Title: Homo sapiens BCAT2, Branched-chain-amino-acid aminotransferase, mitochondrial [O15382] (entries 1 to 283 of 849)

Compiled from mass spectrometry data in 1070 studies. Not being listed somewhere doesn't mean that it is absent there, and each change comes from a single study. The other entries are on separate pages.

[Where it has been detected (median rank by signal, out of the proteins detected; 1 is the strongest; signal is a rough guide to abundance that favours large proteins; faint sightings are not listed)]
prostate tumor orthograft (Homo sapiens with Mus musculus) | rank 82 of 3000 (1 study)
OE19 cells | rank 160 of 3200 (1 study)
2-cell embryo | rank 240 of 6100 (1 study)
cultured adipocytes | rank 250 of 6000 (1 study)
germinal vesicle oocytes | rank 260 of 6000 (1 study)
right ventricle myocardium | rank 210 of 2600 (1 study)
head and neck squamous cell carcinoma tumor | rank 440 of 9200 (1 study)
left ventricle myocardium | rank 260 of 2700 (2 studies, 250 to 260)
adrenal medulla | rank 260 of 2400 (1 study)
blastocyst | rank 410 of 5800 (1 study)
occipital artery | rank 350 of 4200 (1 study)
exocrine pancreas | rank 430 of 5800 (2 studies, 270 to 600)
interventricular septum | rank 430 of 5400 (1 study)
H1944 cells | rank 340 of 2700 (1 study)
choroid plexus organoids | rank 520 of 6300 (1 study)
oocytes | rank 290 of 1900 (1 study)
VCaP cells | rank 550 of 6300 (2 studies, 450 to 640)
temporal artery | rank 450 of 4200 (1 study)
JJN-3 cells | rank 650 of 8400 (1 study)
heart left ventricle | rank 420 of 3100 (5 studies, 340 to 750)
PeTa cells | rank 470 of 3700 (1 study)
WaGa cells (Homo sapiens with Merkel cell polyomavirus) | rank 500 of 4200 (1 study)
pancreas | rank 530 of 4500 (5 studies, 400 to 2200)
NCI-H929 cells | rank 730 of 8500 (1 study)
left ventricle | rank 610 of 5000 (5 studies, 330 to 830)
TEX cells | rank 740 of 6800 (1 study)
bladder cancer cell lines | rank 630 of 4900 (1 study)
prostate cancer organoids | rank 800 of 7100 (1 study)
urothelial tumor cells | rank 590 of 3700 (1 study)
cultured cancer cells | rank 900 of 8300 (1 study)
heart | rank 530 of 2800 (5 studies, 350 to 1300)
pancreatic islets | rank 690 of 4700 (3 studies, 530 to 900)
proximal tubular epithelial cells | rank 820 of 6400 (1 study)
A549-ACE2 cells (Homo sapiens with Severe acute respiratory syndrome-related coronavirus) | rank 780 of 5700 (1 study)
soleus muscle | rank 720 of 4700 (2 studies, 560 to 880)
KM12C cells | rank 880 of 6800 (1 study)
PEO1 cells | rank 850 of 6300 (1 study)
intestine | rank 550 of 2600 (1 study)
adrenal gland | rank 870 of 6300 (3 studies, 760 to 900)
AMO-1 cells | rank 800 of 5300 (1 study)
urothelial tumoroids | rank 680 of 3800 (1 study)
mammary xenograft tumor (Homo sapiens with Mus musculus) | rank 1000 of 8100 (1 study)
LS180 cells | rank 1200 of 11000 (1 study)
thoracic aorta | rank 940 of 6800 (1 study)
H460 cells | rank 800 of 4800 (2 studies, 410 to 1200)
MKL-1 cells (Homo sapiens with Merkel cell polyomavirus) | rank 730 of 3900 (1 study)
BT-474 cells | rank 900 of 5800 (4 studies, 290 to 1300)
lung adenocarcinoma cells | rank 1000 of 7100 (2 studies, 630 to 1400)
iPSC-derived cardiomyocytes | rank 950 of 6000 (7 studies, 580 to 3000)
pancreatic stroma | rank 900 of 5300 (1 study)
LP-1 cells | rank 1100 of 8100 (1 study)
right atrium | rank 890 of 5200 (2 studies, 730 to 1100)
cultured breast cell line | rank 1000 of 6900 (1 study)
RPMI-8226 cells | rank 850 of 4500 (2 studies, 780 to 920)
KM12SM cells | rank 1000 of 6700 (1 study)
N/TERT-1 keratinocytes | rank 1100 of 6900 (1 study)
myocardium | rank 690 of 2800 (1 study)
Caco-2 cells | rank 910 of 4900 (6 studies, 460 to 1700)
Calu-3 cells | rank 1100 of 7400 (2 studies, 780 to 1500)
RH36 cells | rank 860 of 4300 (1 study)
cervical squamous cell carcinoma cells | rank 1100 of 6300 (1 study)
urinary bladder | rank 900 of 4600 (1 study)
craniopharyngioma | rank 800 of 3600 (1 study)
SW480 cells | rank 1200 of 7400 (6 studies, 970 to 1400)
22Rv1 cells | rank 980 of 5200 (7 studies, 84 to 1700)
induced hepatocytes | rank 1100 of 5900 (1 study)
patient-derived tumoroids | rank 1100 of 6600 (1 study)
esophagus | rank 1100 of 5800 (3 studies, 690 to 2100)
Calu-3 cells (Homo sapiens with Severe acute respiratory syndrome coronavirus 2) | rank 1200 of 7400 (4 studies, 820 to 1600)
meninges | rank 690 of 2400 (1 study)
blood outgrowth endothelial cells | rank 1300 of 8300 (1 study)
OV231 cells | rank 1200 of 7200 (1 study)
mobilized peripheral blood CD34+ cells | rank 1300 of 8300 (1 study)
LNCaP cells | rank 1000 of 5000 (8 studies, middle half 850 to 1300)
prostate cancer cells | rank 1200 of 7100 (3 studies, 900 to 1700)
HepaRG cells | rank 680 of 2200 (3 studies, 680 to 780)
subcutaneous adipose tissue | rank 910 of 3900 (3 studies, 770 to 3100)
hepatic stellate cells | rank 1200 of 6400 (1 study)
chronic lymphocytic leukemia cells | rank 900 of 3800 (3 studies, 830 to 1000)
UPMM2 cells | rank 800 of 3000 (1 study)
gastric cancer cell lines | rank 1300 of 7500 (1 study)
left atrium | rank 1100 of 5300 (1 study)
AML blasts | rank 1100 of 5800 (2 studies, 940 to 1300)
enteroids | rank 1200 of 6300 (1 study)
UPMM3 cells | rank 850 of 3200 (1 study)
MIA PaCa-2 cells | rank 1100 of 5600 (10 studies, middle half 990 to 1300)
MEG-01 cells | rank 1300 of 7300 (2 studies, 1100 to 1500)
AGS cells | rank 1100 of 5300 (3 studies, 770 to 1200)
SET-2 cells | rank 1200 of 5900 (1 study)
synovial membrane | rank 1300 of 7000 (1 study)
HBLAK cells | rank 740 of 2400 (1 study)
iPSC-derived endothelial cells | rank 1200 of 6700 (1 study)
liver sinusoidal endothelial cells | rank 1300 of 6800 (1 study)
cardiac organoids | rank 1100 of 5200 (2 studies, 890 to 1300)
skin tumor | rank 1200 of 6500 (1 study)
IGROV1 cells | rank 1100 of 5200 (1 study)
alveolar type 2 epithelial cells | rank 790 of 2600 (1 study)
lung endothelial cells | rank 1400 of 8500 (1 study)
CD8+ T cell clones | rank 840 of 2800 (1 study)
iPSC-derived astrocytes (Homo sapiens with JC polyomavirus) | rank 1400 of 7600 (1 study)
TT cells | rank 1400 of 8100 (1 study)
peripheral blood AML blasts | rank 1200 of 5500 (1 study)
endothelial colony forming cells | rank 1400 of 8300 (1 study)
kidney endothelial cells | rank 1500 of 8500 (1 study)
umbilical cord blood | rank 740 of 2200 (1 study)
liver endothelial cells | rank 1500 of 8400 (1 study)
placental villi (Homo sapiens with Zika virus) | rank 900 of 3200 (1 study)
SK-BR-3 cells | rank 1100 of 4400 (2 studies, 770 to 1300)
limbal epithelial stem cells | rank 1000 of 4100 (1 study)
jejunal enteroids | rank 1300 of 6700 (1 study)
CD4+ CAR-T cells | rank 1200 of 5100 (1 study)
right atrial appendage | rank 1000 of 3900 (1 study)
T-ALL cells | rank 1100 of 4800 (2 studies, 340 to 1900)
OVCAR-3 cells | rank 1400 of 7300 (3 studies, 820 to 2900)
internal thoracic artery endothelial cells | rank 900 of 3000 (1 study)
colon mucosa | rank 1000 of 3700 (4 studies, 840 to 1200)
peripheral blood leukocytes | rank 1100 of 4100 (1 study)
colon goblet cells | rank 1400 of 6800 (1 study)
Merkel cell carcinoma xenograft tumor (Homo sapiens with Mus musculus) | rank 1700 of 11000 (1 study)
umbilical vein endothelial cells | rank 1200 of 5600 (4 studies, 1100 to 2100)
MCF10A cells | rank 1300 of 6000 (8 studies, middle half 1100 to 1500)
OPM-2 cells | rank 1500 of 8100 (1 study)
acute myeloid leukemia cells | rank 1100 of 4300 (1 study)
placental villi | rank 950 of 3200 (1 study)
CD4+CCR6+ T cells | rank 1200 of 5000 (1 study)
placenta barrier model | rank 1400 of 7000 (1 study)
valve interstitial cells | rank 1500 of 7600 (1 study)
MDA-MB-231-LM2 cells | rank 1300 of 5600 (1 study)
pancreatic cancer cells | rank 1400 of 6300 (3 studies, 730 to 2900)
PLB-985 cells | rank 1300 of 5900 (1 study)
KG-1a cells | rank 1300 of 6000 (1 study)
PNT1A cells | rank 1300 of 5300 (1 study)
kidney cortex | rank 1200 of 4600 (2 studies, 1100 to 1200)
RT-112 cells | rank 900 of 2600 (2 studies, 560 to 1200)
HUVEC | rank 1400 of 6300 (6 studies, 980 to 2000)
brain endothelial cells | rank 1600 of 8500 (1 study)
iPSC-derived dopaminergic neurons | rank 1700 of 8800 (1 study)
lung tumor | rank 1200 of 4700 (5 studies, 1100 to 1600)
ME-1 cells | rank 1400 of 5800 (1 study)
pancreatic tumor | rank 1600 of 8200 (2 studies, 1200 to 2100)
HCCLM3 cells | rank 1400 of 5800 (1 study)
coronary artery endothelial cells | rank 1100 of 3900 (4 studies, 1000 to 1500)
lymphoma cell lines | rank 1700 of 9100 (1 study)
adipose tissue mast cells | rank 1000 of 3000 (1 study)
MKN45 cells | rank 910 of 2400 (1 study)
MDA-MB-415 cells | rank 1200 of 4000 (1 study)
pancreatic β-like cell spheroids | rank 890 of 2400 (1 study)
skin mast cells | rank 1000 of 2900 (1 study)
aortic endothelial cells | rank 1400 of 6100 (2 studies, 1300 to 1600)
kidney tubulointerstitium | rank 1500 of 6800 (1 study)
iPSC-derived astrocytes | rank 1500 of 6800 (4 studies, 480 to 3100)
Kasumi-1 cells | rank 1200 of 4500 (3 studies, 1200 to 1600)
A431/CCKBR cells | rank 1100 of 3500 (1 study)
KM12L4a cells | rank 1400 of 5600 (1 study)
B-ALL cells | rank 800 of 1800 (1 study)
RD cells | rank 1700 of 7700 (2 studies, 1400 to 1900)
pericytes | rank 1500 of 6500 (1 study)
ovarian tumor | rank 1600 of 7300 (3 studies, 1600 to 2000)
MKN cells | rank 900 of 2200 (1 study)
Huh7 cells (Homo sapiens with MERS coronavirus) | rank 1600 of 6900 (1 study)
MOLM-13 cells | rank 1300 of 4800 (4 studies, 500 to 2000)
AML cells | rank 1500 of 5800 (4 studies, 770 to 3400)
cardiac endothelial cells | rank 1800 of 8400 (1 study)
leukemic stem/progenitor cells | rank 1700 of 7800 (1 study)
kidney tubular epithelial cells | rank 1800 of 9200 (1 study)
CD34+ bone marrow cells | rank 1200 of 4100 (1 study)
SNU-387 cells | rank 1500 of 6300 (2 studies, 1500 to 1600)
LX-2 cells | rank 1700 of 7300 (2 studies, 480 to 2800)
A2780 cells | rank 1700 of 7300 (3 studies, 1500 to 1900)
placenta | rank 770 of 1600 (3 studies, 620 to 790)
A549 cells (Homo sapiens with Influenza B virus) | rank 1400 of 5300 (1 study)
OVSAHO cells | rank 1400 of 5000 (1 study)
SW48 cells | rank 1100 of 3400 (1 study)
Caco-2 cells (Homo sapiens with Severe acute respiratory syndrome coronavirus 2) | rank 1400 of 5100 (4 studies, 840 to 2400)
MCF7 and T47D cells | rank 1700 of 7400 (1 study)
kidney | rank 1100 of 3100 (8 studies, middle half 680 to 1200)
RKO cells | rank 1500 of 5600 (8 studies, middle half 1200 to 1700)
RMG-1 cells | rank 990 of 2500 (1 study)
CD8+ CAR-T cells | rank 1600 of 6400 (1 study)
MUTZ-3 cells | rank 1300 of 4200 (1 study)
skin organoid epidermis | rank 1700 of 7100 (1 study)
BE(2)-C cells | rank 1500 of 5400 (2 studies, 850 to 2100)
intestinal organoid monolayers (Homo sapiens with microbial community) | rank 1600 of 6300 (1 study)
NALM-6 cells | rank 1800 of 8100 (1 study)
Capan-2 cells | rank 1400 of 4900 (1 study)
HMy2.C1R cells | rank 1800 of 7700 (1 study)
RCC4 cells | rank 1600 of 6300 (1 study)
KURAMOCHI cells | rank 1400 of 5100 (1 study)
prostate | rank 1000 of 2500 (3 studies, 980 to 1800)
DLD-1 cells | rank 1300 of 4200 (8 studies, middle half 1100 to 1500)
colorectal cancer organoids | rank 1600 of 6200 (3 studies, 1500 to 2000)
dermal interstitial fluid | rank 740 of 1300 (1 study)
skin | rank 1200 of 3600 (8 studies, middle half 1200 to 1600)
CHLA-266 cells | rank 1100 of 2700 (1 study)
glioblastoma stem cells | rank 1100 of 2900 (2 studies, 660 to 1600)
organotypic epidermis | rank 1700 of 6700 (1 study)
T2 cells | rank 1400 of 4700 (1 study)
NCI-H660 cells | rank 2000 of 9500 (1 study)
adipocytes | rank 1300 of 3700 (2 studies, 990 to 1600)
HL-60 cells | rank 1600 of 5500 (4 studies, 960 to 2700)
NCI-H292 cells | rank 950 of 2000 (1 study)
HEK293 cells | rank 1700 of 6100 (43 studies, middle half 1500 to 2100)
ARPE-19 cells | rank 1700 of 6600 (2 studies, 1500 to 2000)
LS1034 cells | rank 1900 of 7900 (1 study)
liver metastasis | rank 1800 of 7000 (1 study)
thyroid | rank 970 of 2100 (2 studies, 890 to 1000)
SD-1 cells | rank 1600 of 5700 (1 study)
MCF-7 cells | rank 1500 of 4800 (28 studies, middle half 1100 to 1900)
A549-hACE2 cells | rank 1800 of 6700 (1 study)
C-28/I2 cells | rank 1300 of 3800 (1 study)
A431 cells | rank 1700 of 6200 (4 studies, 880 to 2000)
Ewing sarcoma cells | rank 1800 of 7300 (1 study)
SNU-C5 cells (Homo sapiens with Escherichia coli) | rank 2100 of 9100 (1 study)
H1299 cells | rank 1900 of 7500 (2 studies, 1300 to 2400)
A549 cells | rank 1700 of 6300 (28 studies, middle half 1400 to 2500)
mesangial cells | rank 1800 of 6800 (1 study)
low-grade serous ovarian cancer cells | rank 1300 of 3400 (1 study)
Hs 578T cells | rank 1600 of 5600 (2 studies, 1500 to 1800)
Ishikawa cells | rank 1600 of 5400 (2 studies)
H441 cells | rank 1900 of 7600 (3 studies, 1400 to 1900)
trophoblast stem cells | rank 1600 of 5200 (2 studies, 920 to 2200)
bronchoalveolar lavage fluid | rank 1500 of 4600 (1 study)
amniotic fluid cells | rank 1100 of 2700 (1 study)
SK-OV-3 cells | rank 1500 of 4800 (3 studies, 1300 to 2700)
paraganglioma | rank 1300 of 3500 (1 study)
LNCaP AI cells | rank 1800 of 6700 (1 study)
fibroblasts (Homo sapiens with Human betaherpesvirus 5) | rank 1800 of 6900 (1 study)
SUM159PT cells | rank 1600 of 5600 (5 studies, 600 to 3900)
testis | rank 1400 of 3900 (2 studies, 1300 to 1500)
endothelial cells | rank 1400 of 4300 (1 study)
peripheral blood leukemia cells | rank 1700 of 5600 (3 studies, 1200 to 2200)
A549-hACE2 cells (Homo sapiens with Severe acute respiratory syndrome coronavirus 2) | rank 1800 of 6700 (1 study)
imBMEP-A cells | rank 1300 of 3500 (1 study)
Huh1 cells | rank 1700 of 5900 (2 studies, 1400 to 1900)
brown adipocytes | rank 1200 of 3100 (1 study)
memory T cells | rank 1700 of 5500 (1 study)
HCT-15 cells | rank 1600 of 5400 (1 study)
JHOC-5 cells | rank 1600 of 5100 (1 study)
MV4-11 cells | rank 1800 of 6300 (6 studies, 1100 to 2500)
SW620 cells | rank 1800 of 6700 (4 studies, 1400 to 2800)
Hep3B2.1-7 cells | rank 1800 of 6600 (1 study)
skeletal muscle | rank 1000 of 2200 (15 studies, middle half 910 to 1200)
SaOS-2 cells | rank 1900 of 7000 (1 study)
NCI-H23 cells | rank 1800 of 6100 (2 studies, 1000 to 2500)
colorectal tumor | rank 1400 of 4000 (5 studies, 1400 to 3100)
dermal lymphatic endothelial cells | rank 1500 of 4600 (1 study)
naive T cells | rank 1700 of 5400 (1 study)
GAMG cells | rank 1900 of 7000 (2 studies, 860 to 2900)
BT-20 cells | rank 1800 of 6000 (2 studies, 1700 to 1800)
NIH:OVCAR-3 cells | rank 1600 of 4900 (1 study)
143B cells | rank 1500 of 4500 (1 study)
U1 cells (Homo sapiens with Human immunodeficiency virus 1) | rank 1800 of 6400 (1 study)
muscle-tendon tissue | rank 1300 of 3000 (1 study)
OV81.2 cells | rank 2000 of 7200 (1 study)
visceral adipose tissue | rank 920 of 1600 (1 study)
iPSC-derived midbrain dopaminergic neurons | rank 1900 of 6800 (2 studies, 1400 to 2400)
U937 cells | rank 1700 of 5400 (6 studies, 1600 to 2000)
MDA-MB-468 cells | rank 1800 of 6200 (4 studies, 1400 to 2300)
stem cell-derived cardiomyocyte aggregates | rank 1500 of 4000 (1 study)
SNU-C5 cells | rank 2100 of 8000 (1 study)
HEK293A cells | rank 1500 of 4400 (1 study)
iPSC-derived microglia | rank 1900 of 6500 (3 studies, 1600 to 1900)
MEL202 R625G-DEG cells | rank 2100 of 7900 (1 study)
CD4+ T cells | rank 2100 of 7700 (2 studies, 1400 to 2700)
air-liquid interface bronchial epithelial cultures (Homo sapiens with Rhinovirus C) | rank 1000 of 1900 (1 study)
OE33 cells | rank 1600 of 4600 (2 studies, 1400 to 1800)
Flp-In T-REx 293 cells | rank 2100 of 8300 (1 study)
EA.hy926 cells | rank 2100 of 7900 (2 studies, 1900 to 2300)
HPDE cells | rank 1200 of 2500 (1 study)
anterior lens capsule | rank 1700 of 5500 (1 study)
hepatocyte-like cells | rank 1300 of 3300 (1 study)
H4 cells | rank 1700 of 5100 (1 study)
Ramos cells | rank 1800 of 5500 (4 studies, 1600 to 2100)
A549-ACE2 cells (Homo sapiens with Severe acute respiratory syndrome coronavirus 2) | rank 1800 of 5700 (3 studies, 740 to 2600)
A-498 cells | rank 2000 of 7400 (1 study)
patient-derived glioblastoma cells | rank 1500 of 4100 (1 study)
myospheres | rank 1200 of 2500 (1 study)
OMM2.3 cells | rank 1400 of 3300 (1 study)
A549 cells (Homo sapiens with Influenza A virus) | rank 2000 of 7100 (4 studies, 1500 to 2600)
SF188 cells | rank 1300 of 2800 (1 study)
PC-3 cells | rank 1800 of 5800 (10 studies, middle half 1600 to 2700)
MelJuso cells | rank 1400 of 3400 (1 study)
naive B cells | rank 1400 of 3300 (2 studies, 1100 to 1700)